Serine/threonine-protein phosphatase 2A activator (CELE_Y71H2AM.20), Caenorhabditis elegans [Q9BL35]

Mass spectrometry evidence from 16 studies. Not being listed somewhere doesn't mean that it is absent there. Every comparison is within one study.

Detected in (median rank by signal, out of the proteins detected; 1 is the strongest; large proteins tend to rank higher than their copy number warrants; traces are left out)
- embryo: no. 890 of 1900 (1 study)
- dauer larva: no. 1600 of 3100 (1 study)
- larva: no. 2000 of 3300 (1 study)
- whole organism: no. 2400 of 4100 (6 studies, 1800 to 3200)
- whole animal: no. 2800 of 5200 (2 studies, 2500 to 3000)
- whole body: no. 3000 of 5100 (3 studies, 2500 to 3000)
- young adult: no. 3000 of 4900 (1 study)

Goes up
- adult day 10 vs adult day 1 [single whole adult Caenorhabditis elegans worms]: 1.6x (n=10)
- adult day 5 vs adult day 1 [single whole adult Caenorhabditis elegans worms]: 2.4x (n=11)
- added Sip1 vs no added chaperone [soluble fraction of lysate from non-synchronized hsp-17 deletion Caenorhabditis elegans heated at 37 °C]: 1.6x (n=4)
- day 15 vs day 1 of adulthood, wild type [whole adult C. elegans worms]: 2.9x (n=4)

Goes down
- daf-2(e1370) vs wild type, both at day 15 of adulthood [whole adult C. elegans worms]: 8.7x (n=4)